TBCC domain-containing protein, putative (PF3D7_1203300) in Plasmodium falciparum

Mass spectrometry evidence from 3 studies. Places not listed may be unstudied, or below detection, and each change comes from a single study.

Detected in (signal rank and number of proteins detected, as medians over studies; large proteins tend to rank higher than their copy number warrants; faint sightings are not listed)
* cultured cells — #2200 of 4100 (1 study)
* gametocytes — #3000 of 4300 (1 study)
* asexual blood stage (Plasmodium falciparum with Homo sapiens) — #3700 of 5900 (1 study)

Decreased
* Plasmodium falciparum gametocytes in cultured human red blood cells; GD1 knockout vs wild type, day 3: 1.5x (n=5)
* Plasmodium falciparum gametocytes in cultured human red blood cells; GD1 knockout vs wild type, day 5: 2.2x (n=5)

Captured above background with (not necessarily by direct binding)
* streptavidin pull-downs from Plasmodium falciparum 3D7-iGP stage III gametocytes grown in human erythrocytes; SPM3-BirA*-GFP pull-down vs parental control pull-down: 3.2x (n=3)